## Proteus mirabilis fusA, Elongation factor G [B4EYV7]

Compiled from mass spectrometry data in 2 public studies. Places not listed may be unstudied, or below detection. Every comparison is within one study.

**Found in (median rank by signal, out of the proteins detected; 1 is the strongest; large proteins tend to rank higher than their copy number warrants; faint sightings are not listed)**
- cultured cells | #4 of 1700 (1 study)
- biofilm (Proteus mirabilis with Escherichia coli) | #26 of 5300 (1 study)
- biofilm (Proteus mirabilis with Escherichia coli with Enterococcus faecalis) | #27 of 5700 (1 study)
- biofilm (Proteus mirabilis with Enterococcus faecalis) | #36 of 5000 (1 study)